# ATP5PB (ATP synthase subunit b) in Felis catus

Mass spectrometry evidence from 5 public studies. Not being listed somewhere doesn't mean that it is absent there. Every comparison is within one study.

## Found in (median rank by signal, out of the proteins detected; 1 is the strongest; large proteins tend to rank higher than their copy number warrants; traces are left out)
  heart [#41 of 530 (1 study)]
  renal medulla [#340 of 2400 (1 study)]
  brain [#270 of 1300 (1 study)]
  skeletal muscle [#380 of 2100 (1 study)]
  renal cortex [#490 of 2600 (1 study)]
  oocytes [#750 of 3200 (1 study)]